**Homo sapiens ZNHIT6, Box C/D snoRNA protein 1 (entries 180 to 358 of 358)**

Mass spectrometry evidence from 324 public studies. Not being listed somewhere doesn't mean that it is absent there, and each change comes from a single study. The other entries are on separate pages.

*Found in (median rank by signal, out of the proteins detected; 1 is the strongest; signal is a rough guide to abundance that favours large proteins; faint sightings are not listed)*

- SW1463 cells — no. 5000 of 8600 (1 study)
- OECM-1 cells — no. 4400 of 6700 (1 study)
- cancer-associated fibroblasts — no. 4300 of 6400 (1 study)
- osteoblasts — no. 4500 of 7100 (1 study)
- 2-cell embryo — no. 4200 of 6100 (1 study)
- H460 cells — no. 4400 of 6500 (1 study)
- A2780 cells — no. 4700 of 7600 (2 studies, 4500 to 5000)
- A549-hACE2 cells (Homo sapiens with Severe acute respiratory syndrome coronavirus 2) — no. 4500 of 6700 (1 study)
- GAMG cells — no. 4600 of 7000 (2 studies, 4500 to 4600)
- A549-hACE2 cells — no. 4500 of 6700 (1 study)
- HMC3 cells — no. 5000 of 8200 (1 study)
- HEK293 Flp-In cells — no. 5000 of 8400 (1 study)
- GSC456 glioblastoma stem cells — no. 4600 of 7000 (1 study)
- MEG-01 cells — no. 4800 of 7400 (1 study)
- 1BR3-hTERT cells — no. 4800 of 7400 (1 study)
- HFFF2 cells (Homo sapiens with Human betaherpesvirus 5) — no. 4700 of 6800 (1 study)
- BE(2)-C cells — no. 4900 of 7400 (1 study)
- KCNR cells — no. 5300 of 8700 (1 study)
- LNCaP cells — no. 5400 of 8800 (1 study)
- THP-1 macrophages — no. 4900 of 7100 (1 study)
- BT-20 cells — no. 5200 of 8100 (1 study)
- OV231 cells — no. 5000 of 7200 (1 study)
- induced neurons — no. 5300 of 8000 (2 studies, 3800 to 6800)
- NB1 cells — no. 5400 of 8300 (2 studies, 4400 to 6500)
- IMR-90 cells — no. 5600 of 8800 (1 study)
- ARPE-19 cells — no. 5500 of 8300 (1 study)
- cultured cancer cells — no. 5700 of 8300 (1 study)

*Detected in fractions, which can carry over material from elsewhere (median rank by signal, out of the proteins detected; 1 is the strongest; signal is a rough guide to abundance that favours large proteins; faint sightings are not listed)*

- Huh7 cells, nucleus — no. 1100 of 4200 (1 study)
- HEK293T cells, microsomes — no. 1500 of 6400 (1 study)

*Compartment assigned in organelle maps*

- nucleus — U2OS cells, NCI-H1568 cells, NCI-H1975 cells, NCI-H2009 cells, NCI-H727 cells, HEK293 cells, CFBE41o- cells
- high-density nucleosol, including ribosome — HCC827 cells, MCF7 cells, NCI-H322 cells, U251 cells

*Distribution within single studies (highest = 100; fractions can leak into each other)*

- HCC1937 cells 100, HCC70 cells 55, LCC2 cells 53, HCC1954 cells 51, down to MCF7 cells 36
- HCC38 cells 100, BT-20 cells 51, HCC1143 cells 47, SUM149PT cells 46, down to HCC1419 cells 26
- HCC1599 cells 100, HCC2157 cells 75, HCC1937 cells 74, MDA-MB-231 cells 69, down to SUM185PE cells 44
- induced pluripotent stem cells 100, embryoid bodies 74, foreskin fibroblasts 43
- RKO cells 100, induced pluripotent stem cells 77, HT-29 cells 57
- HEL92.1.7 cells 100, UT-7 cells 87, RS4;11 cells 80, HL-60 cells 78, down to MOLM-13 cells 18
- SU.86.86 cells 100, KYSE-270 cells 79, COR-L24 cells 15, TT cells 2
- HEK293T cells 100, SK-N-AS cells 89, Jurkat cells 62, CAL-33 cells 46
- HEK293T cells 100, HCT116 cells 73, U2OS cells 56, RPE1 cells 48
- HLE cells 100, HuH-6 cells 75, HepG2 cells 67, HLF cells 64, down to Hep3B cells 30
- SK-MEL-147 cells 100, BLM cells 53, NCI-H2030 cells 46, SK-MEL-2 cells 43, down to MCF7 cells 14
- PANC-1 cells 100, HPAC cells 16, AsPC-1 cells 16, MIA PaCa-2 cells 15, down to SW1990 cells 4
- HLE cells 100, PH5CM-LTb1 cells 77, Huh-6 cells 75, HepG2 cells 67, down to Hep3B cells 30

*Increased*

- BRAF-inhibitor-resistant A375R vs parental A375, both DMSO-treated — BRAF-inhibitor-resistant human A375R melanoma cells selected with PLX4032 vs human A375 melanoma cells — 2-fold (n=4)
- DZNep vs vehicle, SARS-CoV-2 infected — human A549-ACE2 cells — quantified only in SARS-CoV-2 DZNep (n=4)
- EBV infection (2 days) vs uninfected — primary B cells isolated from human peripheral blood and cultured — 2.8-fold (n=3)
- EBV infection (4 days) vs uninfected — primary B cells isolated from human peripheral blood and cultured — 2-fold (n=3)
- EBV infection (7 days) vs uninfected — primary B cells isolated from human peripheral blood and cultured — 2.1-fold (n=3)
- EBV infection (14 days) vs uninfected — primary B cells isolated from human peripheral blood and cultured — 1.9-fold (n=3)
- EBV infection (28 days) vs uninfected — primary B cells isolated from human peripheral blood and cultured — 1.5-fold (n=3)
- TNFa-mix vs untreated — human Caco-2 cells — quantified only in TNFa-mix (n=6)
- covalent PIN1 inhibitor CL41 vs DMSO — cultured human cells — 1.5-fold (n=2)
- covalent PIN1 inhibitor CL71 vs DMSO — cultured human cells — 1.5-fold (n=2)
- polychromatophilic stage vs late basophilic stage — FACS-sorted erythroid cells from in vitro differentiation of human CD34+ hematopoietic stem and progenitor cells — 1.8-fold (n=4)
- orthochromatic stage vs polychromatophilic stage — FACS-sorted erythroid cells from in vitro differentiation of human CD34+ hematopoietic stem and progenitor cells — 4-fold (n=4)
- 5 µM FRB56 vs untreated — patient-derived GNS166 glioma stem cells cultured as adherent neural stem cell cultures — 1.6-fold (n=4)
- heat shock vs control — crude chromatin fraction of human HEK293 cells — 5.6-fold (n=3)
- heat shock followed by recovery vs control — crude chromatin fraction of human HEK293 cells — 4.1-fold (n=3)
- MG132 vs DMSO in complete medium — human HEK293T cells — 2-fold (n=4)
- MG132 (from 2 h after infection) vs no MG132, in vaccinia virus infection at 12 h — human HFFF-TERT fibroblasts — 2.1-fold (n=3)
- NCGC-6782 (1 µM, 24 h) vs DMSO — human HT-1080 cells — 1.8-fold (n=4)
- 8 uM Bortezomib (4 h) vs untreated, senescent cells — human IMR90 lung fibroblasts — 1.6-fold (n=4)
- day 1 vs day 0 of neuronal differentiation — H9 human embryonic stem cells differentiating into induced neurons by NGN2 induction — 1.5-fold (n=2)
- iPSC 201B7 vs parental dermal fibroblasts — human induced pluripotent stem cells 201B7 vs human dermal fibroblasts HDF1388 in culture — quantified only in iPSC (n=3)
- chronic BRAF-inhibitor resistant vs parental, both DMSO-treated — human K029A melanoma cells — 1.5-fold (n=3)
- pitavastatin plus GGPP vs pitavastatin alone, in BRAF-inhibitor resistant cells — human K029A melanoma cells — 1.3-fold (n=3)
- WEHI-092 (10 µM, 24 h) vs DMSO — human MDA-MB-231 breast cancer cells — 1.6-fold (n=5)
- WEHI-092 (24 h) vs DMSO — human MDA-MB-231 breast cancer cells — 1.6-fold (n=5)
- 12 h after enzymatic dissociation vs undissociated monolayer — human induced pluripotent stem cell-derived retinal pigment epithelium monolayers — 2.7-fold (n=3)
- 48 h after enzymatic dissociation vs undissociated monolayer — human induced pluripotent stem cell-derived retinal pigment epithelium monolayers — 2.1-fold (n=3)
- differentiated vs undifferentiated, wild type — human SH-SY5Y neuroblastoma cells — 2.9-fold (n=3)
- VZV infection (30 h) vs uninfected — human SK-N-BE2 neuroblastoma cells — 1.6-fold (n=4)
- temozolomide for 21 days vs untreated — human U251 glioblastoma cells under continuous temozolomide treatment — 1.5-fold (n=5)

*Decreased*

- 6 Gy irradiation (48 h) vs untreated, in PBRM1 knockout cells — human 1BR3-hTERT immortalized fibroblasts — 2-fold (n=2)
- vemurafenib (24 h) vs untreated — human A375 melanoma cells — 1.9-fold (n=3)
- CR-1-31-B (10 nM, 36 h) vs DMSO — BRAF-inhibitor-resistant human A375R melanoma cells selected with PLX4032 — 1.6-fold (n=4)
- gefitinib (48 h) vs untreated, both with control siRNA — human A431 epidermoid carcinoma cells — 1.3-fold (n=3)
- gefitinib (48 h) vs untreated, both with BCL6 siRNA — human A431 epidermoid carcinoma cells — 1.3-fold (n=3)
- influenza A virus infection (18 h) vs mock — human A549 cells — 1.9-fold (n=3)
- SARS-CoV-2 infection (24 h) vs mock — human A549-ACE2 cells — 1.8-fold (n=4)
- SARS-CoV-2 infection (24 h) vs uninfected — human A549-ACE2 cells — 1.6-fold (n=2)
- SARS-CoV-2 infection (24 h) vs mock — human Calu-3 cells — 1.5-fold (n=3)
- cortical organoids (IDMA medium) vs undifferentiated iPSCs — 10-week cortical organoids differentiated from human induced pluripotent stem cells vs human induced pluripotent stem cells (UCLiOO017-A-1 line) — quantified only in iPSC (n=3)
- Torin vs DMSO — cultured human cells (FamC set) — 1.4-fold (n=4)
- Torin plus CK2 inhibitor vs Torin alone — cultured human cells (FamC set) — 1.4-fold (n=4)
- 14 days of differentiation (PBS) vs undifferentiated — human neural stem cells differentiated in culture for 14 days vs human neural stem cells in culture — 2.1-fold (n=3)
- embryoid bodies vs iPSCs — embryoid bodies differentiated from human hi12 iPSCs vs human hi12 induced pluripotent stem cells — 1.4-fold (n=3)
- embryoid body differentiation vs undifferentiated stem cells — embryoid bodies differentiated from human H9 embryonic stem cells vs human H9 embryonic stem cells — 1.4-fold (n=3)
- embryoid body differentiation vs undifferentiated stem cells — embryoid bodies differentiated from human HS980 embryonic stem cells vs human HS980 embryonic stem cells — 1.6-fold (n=3)
- TGFB1 (10 ng/mL, 48 h) vs untreated — human HCCLM3 hepatocellular carcinoma cells — quantified only in untreated (n=3)
- BI03058451 (1 µM, 24 h) vs DMSO — human HEK293 cells — 1.9-fold (n=3)
- cycloheximide (100 µg/ml, 24 h) vs DMSO — human HEK293 cells — 1.9-fold (n=3)
- CC-885 (1 µM, 24 h) vs DMSO — human HEK293 cells — 1.9-fold (n=3)
- COX6B1 knockout vs wild type — human HEK293 cells — 2-fold (n=3)
- DMAC1 knockout vs wild type — human HEK293T cells — 4.9-fold (n=3)
- NDUFAF4 knockout vs wild type — human HEK293T cells — 1.7-fold (n=3)
- cysteine-free medium vs complete medium (24 h) — human HEK293T cells — 1.8-fold (n=4)
- MLN4924 vs DMSO in cysteine-free medium — human HEK293T cells — 1.7-fold (n=4)
- 14 days on 2D polystyrene vs day 0 — CD34-positive hematopoietic stem cells from mobilized peripheral blood of healthy donors, expanded in vitro — 2.1-fold (n=4)
- 14 days on 3D PDMS scaffolds vs day 0 — CD34-positive hematopoietic stem cells from mobilized peripheral blood of healthy donors, expanded in vitro — 2.3-fold (n=4)
- vaccinia virus 18 h vs 18 h mock — human HFFF-TERT fibroblasts — 1.4-fold (n=3)
- RSL3 vs vehicle (DMSO) — human HT-1080 fibrosarcoma cells — 1.3-fold (n=3)
- Zika virus infection vs mock, in empty-vector control cells — human Huh7.5 hepatoma cells transduced with lentivirus — 4.2-fold (n=4)
- replicative senescent vs proliferative — NP-40-soluble fraction of human IMR90 lung fibroblasts — 1.6-fold (n=4)
- Inflachromene (5 days) vs untreated — proliferative early-passage human IMR90 lung fibroblasts — 1.6-fold (n=3)
- DMAG-17 (3 days) vs untreated — proliferative early-passage human IMR90 lung fibroblasts — 2.4-fold (n=3)
- serum starvation (0.01% FBS, 1 day) vs complete medium — proliferative early-passage human IMR90 lung fibroblasts — 1.7-fold (n=3)
- replicative senescence vs proliferative cells — human IMR90 lung fibroblasts — 1.5-fold (n=4)
- induced hepatocytes vs iPSCs, both control — induced hepatocytes differentiated from human iPSCs in culture vs human induced pluripotent stem cells — quantified only in iPSC control (n=5)
- Ngn2-induced neurons (18 days) vs hiPSCs — human hiPSC-derived Ngn2-induced neurons vs human hiPSCs — 3.1-fold (n=2)
- day 10 vs day 0 of neuronal differentiation — H9 human embryonic stem cells differentiating into induced neurons by NGN2 induction — 1.4-fold (n=2)
- day 12 vs day 0 of neuronal differentiation — H9 human embryonic stem cells differentiating into induced neurons by NGN2 induction — 1.4-fold (n=2)
- day 60 vs day 5 of maturation, wild type — human iPSC-derived cardiomyocytes — quantified only in WT day 5 (n=3)
- day 14 of neuronal differentiation vs undifferentiated iPSCs — human KOLF2.1J iPSCs differentiated into neurons in culture — 2-fold (n=5)
- day 21 of neuronal differentiation vs undifferentiated iPSCs — human KOLF2.1J iPSCs differentiated into neurons in culture — 2.2-fold (n=5)
- day 3 vs day 0 of doxycycline-induced NGN3 differentiation — human NGN3-inducible iPSC-derived neurons (NGN3m line) differentiated in culture — 2.1-fold (n=3)
- day 5 vs day 0 of doxycycline-induced NGN3 differentiation — human NGN3-inducible iPSC-derived neurons (NGN3m line) differentiated in culture — quantified only in Day 0 (n=3)
- day 5 vs day 3 of doxycycline-induced NGN3 differentiation — human NGN3-inducible iPSC-derived neurons (NGN3m line) differentiated in culture — quantified only in Day 3 (n=3)
- pitavastatin (24 h) vs DMSO, in BRAF-inhibitor resistant cells — human K029A melanoma cells — 1.3-fold (n=3)
- heat shock (0 h recovery) vs mock shock — NP-40-soluble proteins of human K562 cells — 1.8-fold (n=3)
- heat shock (1 h recovery) vs mock shock — NP-40-soluble proteins of human K562 cells — 1.6-fold (n=3)
- heat shock (2 h recovery) vs mock shock — NP-40-soluble proteins of human K562 cells — 1.6-fold (n=3)
- heat shock (3 h recovery) vs mock shock — NP-40-soluble proteins of human K562 cells — 1.6-fold (n=3)
- differentiation day 1 (24 h) vs proliferating myoblasts (day -1) — immortalized human KM155C25 skeletal muscle satellite cells — 1.6-fold (n=3)
- differentiation day 2 (48 h) vs proliferating myoblasts (day -1) — immortalized human KM155C25 skeletal muscle satellite cells — 1.6-fold (n=3)
- differentiation day 3 (72 h) vs proliferating myoblasts (day -1) — immortalized human KM155C25 skeletal muscle satellite cells — 1.6-fold (n=3)
- differentiation day 4 (96 h) vs proliferating myoblasts (day -1) — immortalized human KM155C25 skeletal muscle satellite cells — 1.5-fold (n=3)
- compound T (48 h) vs DMSO — human LNCaP cells — 2.6-fold (n=3)
- TGF-β1 (10 days) vs untreated — human MCF10A cells — 1.4-fold (n=2)
- long-term estrogen deprivation vs parental regular medium — human MCF7 breast cancer cells — 1.6-fold (n=3)
- CD44 siRNA knockdown vs control — human MDA-MB-231 breast cancer cells — 1.7-fold (n=3)
- palbociclib (7 days) vs DMSO, in serum-containing medium — human MDA-MB-231 breast cancer cells — 1.9-fold (n=2)
- palbociclib (7 days) vs DMSO, serum-free medium for the last 24 h — human MDA-MB-231 breast cancer cells — 1.5-fold (n=3)
- JPH203 plus MK-2206 vs JPH203 alone — human MIA PaCa-2 pancreatic cancer cells — 1.3-fold (n=3)
- E14 (1 µM, 18 h) vs DMSO — human MM.1S multiple myeloma cells — 1.6-fold (n=4)
- RMC-7977 (168 h) vs DMSO — human PANC-1 pancreatic cancer cells — 1.8-fold (n=3)
- compound T (48 h) vs DMSO — human PC3 cells — 3.8-fold (n=3)
- day 3 vs day 0 of neuronal induction, 2D culture — human ReNcell neural stem cells differentiated into neurons — 1.9-fold (n=2)
- day 8 vs day 0 of neuronal induction, 2D culture — human ReNcell neural stem cells differentiated into neurons — 1.9-fold (n=2)
- day 18 vs day 0 of neuronal induction, 2D culture — human ReNcell neural stem cells differentiated into neurons — 1.7-fold (n=2)
- day 3 vs day 0 of neuronal induction, 3D culture — human ReNcell neural stem cells differentiated into neurons — 1.4-fold (n=2)
- retinoic acid in 3% FBS for 6 days vs undifferentiated — human SH-SY5Y neuroblastoma cells — 2-fold (n=3)
- retinoic acid then retinoic acid plus TPA in 3% FBS for 6 days vs undifferentiated — human SH-SY5Y neuroblastoma cells — 1.9-fold (n=3)
- differentiation for 10 days vs undifferentiated, wild type — human SH-SY5Y neuroblastoma cells — 1.9-fold (n=3)
- DOT1L inhibitor plus EZH2 inhibitor vs DMSO — human SU-DHL-6 diffuse large B cell lymphoma cells — 1.6-fold (n=4)
- MZ1-resistant vs parental — human SUM159 breast cancer cells — 1.6-fold (n=4)
- acidic pH 6.4 vs pH 7.4, both in hypoxia — human SW1222 colorectal cancer cells — 2.1-fold (n=3)
- MVA infection (12 h) vs mock-infected (12 h) — PMA-differentiated human THP-1 macrophages — 1.5-fold (n=2)
- MVA infection with cytosine arabinoside (12 h) vs mock-infected (12 h) — PMA-differentiated human THP-1 macrophages — 1.5-fold (n=2)
- 2% DMSO vs N2B27 medium without DMSO — human naive pluripotent stem cells differentiated in 2D culture toward trophectoderm — 1.6-fold
- Nutlin-3a (24 h) vs DMSO, in parental cells — human U2OS osteosarcoma cells — 1.6-fold (n=10)
- 1 nM R1881 for 28 h vs DMSO — human VCaP prostate cancer cells after 2 days in hormone-deprived medium — 1.9-fold (n=3)

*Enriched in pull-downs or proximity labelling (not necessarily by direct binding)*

- BirA-ADAR1 p110 EAA mutant vs BirA-GFP, untreated — BioID proximity-labeling pull-downs from human Flp-In T-REx 293 cells — quantified only in p110 EAA untreated (n=3)
- BirA-ADAR1 p110 EAA mutant vs BirA-GFP, both poly(I:C) treated — BioID proximity-labeling pull-downs from human Flp-In T-REx 293 cells — quantified only in p110 EAA poly(I:C) (n=3)
- P44L HA-N-MYC pull-down vs control pull-down — anti-HA pull-downs from human HEK293 cells — quantified only in P44L N-MYC (n=2)
- L444P GCase pull-down vs empty vector control — anti-FLAG pull-downs from human Flp-In T-REx HEK293 cells inducibly expressing V5-FLAG-tagged GCase or empty vector — 3.5-fold (n=2)
- full-length RNPS1-TurboID vs NLS-TurboID control — streptavidin pull-downs of biotinylated proteins from human HEK293 Flp-In T-REx cells expressing FLAG-TurboID constructs — 2.2-fold (n=4)
- FLAG-SCRIB pull-down vs control pull-down — anti-FLAG pull-downs from human HEK293T cells — 27-fold (n=9)
- CEP70 CC1-2 fragment pull-down vs RAF1 control pull-down — anti-FLAG pull-downs from human HEK293T cells transfected with N-terminal Strep-Flag-tagged constructs — 3-fold (n=6)
- VPS72 antibody IP vs GFP antibody IP — native mononucleosome chromatin immunoprecipitates from human HEK293T cells — quantified only in VPS72 IP (n=2)
- Flag-YTHDC1 pull-down vs empty vector pull-down — anti-FLAG pull-downs from human HEK293T cells — 3.8-fold (n=3)
- TurboID-TRIM52 pull-down vs TurboID-EGFP pull-down, both untreated — streptavidin pull-downs of biotinylated proteins from human RKO cells expressing TurboID-TRIM52 vs streptavidin pull-downs of biotinylated proteins from human RKO cells expressing TurboID-EGFP — 8-fold (n=3)
- TurboID-PML wild type vs TurboID alone — streptavidin pull-downs from human U2OS cell lines stably expressing TurboID constructs — quantified only in PML WT (n=3)

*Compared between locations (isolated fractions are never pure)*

- cancer-associated fibroblasts vs cancer cell lines — Homo sapiens — 2.4-fold lower (n=3)
- fibroblasts vs iPSCs — Homo sapiens — 2.3-fold lower (n=3)
- foreskin fibroblasts vs H9 embryonic stem cells — Homo sapiens — 1.5-fold lower (n=3)
- foreskin fibroblasts vs HS980 embryonic stem cells — Homo sapiens — 1.5-fold lower (n=3)
- nuclear vs cytoplasmic fraction, mock-infected — Homo sapiens foreskin fibroblasts — 4.9-fold higher (n=3)
- nuclear fraction vs cytoplasmic fraction — Homo sapiens HEK293F cells — 2.6-fold higher (n=4)
- HT-29 cells vs iPSCs — Homo sapiens — 1.3-fold lower (n=3)
- hiPS cells vs HEK293 cells, both carrying inducible KRAB-dCas9 — Homo sapiens — 19-fold lower (n=3)
- ductal organoids vs exocrine tissue — Homo sapiens — quantified only in Exocrine tissue (n=2)

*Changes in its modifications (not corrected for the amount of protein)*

- K183 acetylation (Q9NWK9): MS-275 (3 µM, 24 h) vs untreated — human HAP1 cells — 1.3-fold higher (n=3)
- S25 phosphorylation (Q9NWK9): activation for 6 h vs unstimulated — human Jurkat T cells — 1.9-fold lower (n=3)
- S25 phosphorylation (Q9NWK9): okadaic acid vs untreated — human retinal pigment epithelial cells — 1.3-fold lower (n=3)
- S25 phosphorylation (Q9NWK9): DYRK1A(WT)-SFB overexpression vs parental — human RPE-1 retinal pigment epithelial cells — 2.1-fold higher (n=4)
- S25 phosphorylation (Q9NWK9): 2 µM rosiglitazone vs solvent control — differentiated human SGBS adipocytes at day 12 — 3-fold lower (n=4)
- S25 phosphorylation (Q9NWK9): differentiated adipocytes (solvent) vs preadipocytes — differentiated human SGBS adipocytes at day 12 vs human SGBS preadipocytes — 2-fold higher (n=4)